JNK-IN-8 versus vehicle in human A375 melanoma cells

JNK-IN-8 is an irreversible, covalent inhibitor of the c-Jun N-terminal kinases JNK1–3. These kinases phosphorylate and activate c-Jun in response to stress. Human A375 melanoma cells were treated with 5 µM JNK-IN-8 or DMSO vehicle for 24 hours.

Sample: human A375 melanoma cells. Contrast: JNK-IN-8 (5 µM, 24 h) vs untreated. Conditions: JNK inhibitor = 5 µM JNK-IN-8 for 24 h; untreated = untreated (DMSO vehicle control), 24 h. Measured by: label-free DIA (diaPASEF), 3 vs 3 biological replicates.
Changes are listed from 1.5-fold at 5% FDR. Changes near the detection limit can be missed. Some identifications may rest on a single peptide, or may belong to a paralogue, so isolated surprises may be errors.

Of 6663 proteins tested, 8 were higher and none lower in “JNK inhibitor” than in “untreated”.

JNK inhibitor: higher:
* HMGCS1 – Hydroxymethylglutaryl-CoA synthase, cytoplasmic; 4.3-fold, 3/3 agree
* MSMO1 – Methylsterol monooxygenase 1; 3.5-fold, 3/3 agree
* FDFT1 – Squalene synthase; 3-fold, 3/3 agree
* AKR1C2 – Aldo-keto reductase family 1 member C2; 2.8-fold, 3/3 agree
* SDC2 – Syndecan-2; 2.6-fold, 3/3 agree
* ACSS2 – Acetyl-coenzyme A synthetase, cytoplasmic; 2.2-fold, 3/3 agree
* ZRANB3 – DNA annealing helicase and endonuclease ZRANB3; 2.1-fold, 3/3 agree
* IDI1 – Isopentenyl-diphosphate Delta-isomerase 1; 1.9-fold, 3/3 agree

The few proteins that rise are mostly enzymes of cholesterol and isoprenoid synthesis (HMGCS1, MSMO1, FDFT1, IDI1) and the acetyl-CoA supplier ACSS2. This looks like a sterol-regulatory response. It is not obviously tied to JNK biology and could be an effect of the compound itself.